Mus musculus Steap1 (STEAP1 protein) [Q9CWR7]

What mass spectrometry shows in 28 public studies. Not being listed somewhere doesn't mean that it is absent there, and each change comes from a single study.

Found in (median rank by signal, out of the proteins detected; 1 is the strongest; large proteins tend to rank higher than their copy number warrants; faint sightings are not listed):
- NIH-3T3 cells	#1900 of 6800 (3 studies, 1400 to 3100)
- MH22a cells	#1900 of 6300 (1 study)
- KP-1 cells	#2100 of 3600 (1 study)
- brain endothelial cells	#2600 of 5800 (2 studies, 2600 to 2700)
- pancreatic cancer cells	#3000 of 7100 (1 study)
- lymph node fibroblastic reticular cells	#1900 of 2800 (1 study)
- KPK cells	#2300 of 3700 (1 study)
- podocytes	#3600 of 7400 (1 study)
- fibroblasts	#3800 of 7900 (1 study)
- tenocytes	#3700 of 6200 (1 study)
- lung fibroblasts	#4200 of 7100 (1 study)
- ML-1 cells	#4500 of 7000 (1 study)
- muscle stem cells	#4600 of 6900 (1 study)
- embryonic fibroblasts	#5400 of 8500 (4 studies, 2500 to 6100)

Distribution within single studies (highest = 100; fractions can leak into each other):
- fractions of 4T1 cells: blebbisomes 100, motile vesicles 96, small extracellular vesicles 87, large extracellular vesicles 49, down to 2800 g pellet 14

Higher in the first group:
- wild-type C. rodentium-attached cells (6 dpi) vs uninfected [EpCAM+ colonic epithelial cells sorted from distal colon of C57BL/6 mice]: 1.7-fold (n=3)
- CRM12 C. rodentium-attached cells (6 dpi) vs uninfected [EpCAM+ colonic epithelial cells sorted from distal colon of C57BL/6 mice]: 1.6-fold (n=3)
- CYLD-deficient vs wild-type, day 3 of reprogramming [mouse embryonic fibroblasts and early iPSC colonies during reprogramming with Yamanaka factors]: 3-fold (n=3)
- CYLD-deficient vs wild-type, day 4 of reprogramming [mouse embryonic fibroblasts and early iPSC colonies during reprogramming with Yamanaka factors]: 2.4-fold (n=3)
- LB100 vs control shRNA without drug, both after 3 h telomere uncapping at 37 °C [TRF2ts Trf2-/-;p53-/- mouse embryonic fibroblasts]: 1.6-fold (n=3)
- osmotic stress (sucrose 450 mosm/L, 24 h) vs control medium, both mock transfected [mouse embryonic fibroblast (MEF) cells]: 1.9-fold (n=5)
- osmotic stress (sucrose 450 mosm/L, 24 h) vs control medium, both Bpgm knockdown [mouse embryonic fibroblast (MEF) cells]: 1.9-fold (n=5)

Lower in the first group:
- C. rodentium-attached vs non-attached cells, wild-type infection at 6 dpi [EpCAM+ colonic epithelial cells sorted from distal colon of C57BL/6 mice]: 2.7-fold (n=3)
- C. rodentium-attached vs non-attached cells, CRM12 infection at 6 dpi [EpCAM+ colonic epithelial cells sorted from distal colon of C57BL/6 mice]: 1.8-fold (n=3)
- day 3 vs day 0 of reprogramming, CYLD-deficient [mouse embryonic fibroblasts and early iPSC colonies during reprogramming with Yamanaka factors]: 2.9-fold (n=3)
- GCN2iB vs DMSO, in normal arginine medium [mouse MBEC4 brain microvascular endothelial cells]: 2.8-fold (n=3)
- GCN2iB vs DMSO, in low arginine medium [mouse MBEC4 brain microvascular endothelial cells]: 2.2-fold (n=3)
- tirapazamine-resistant subline (kept in 5 µM tirapazamine) vs parental line [mouse MH22a hepatoma cells]: 1.8-fold (n=3)

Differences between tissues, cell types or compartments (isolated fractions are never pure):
- MoVes vs large EVs [extracellular vesicles from mouse 4T1 breast cancer cells]: 1.7-fold higher (n=3)

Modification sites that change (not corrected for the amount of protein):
- S26 phosphorylation (Q9CWR7): day 3 vs day 1 after plating, Erk1 R84H [mouse NIH3T3 cell clones stably expressing human Erk1]: 2.4-fold lower (n=3)
- S28 phosphorylation (Q9CWR7): etoposide (0.5 µM, 4 h) vs untreated [mouse embryonic stem cells grown in SILAC medium]: 2-fold higher (n=2)
- S28 phosphorylation (Q9CWR7): BVD-523 vs no inhibitor, wild-type Erk1, day 3 [mouse NIH3T3 cell clones stably expressing human Erk1]: 3.5-fold lower (n=3)
- S32 phosphorylation (Q9CWR7): HBSS starvation (1 h) vs fed DMEM, in ULK1-re-expressing cells [ULK1/ULK2 double knockout mouse embryonic fibroblasts]: 1.7-fold higher (n=5)
- Y27 phosphotyrosine (Q9CWR7): Fgfr2 lacking exon 18 vs full-length Fgfr2 [mouse NMuMG mammary epithelial cells stably expressing the indicated construct]: 3-fold higher (n=3)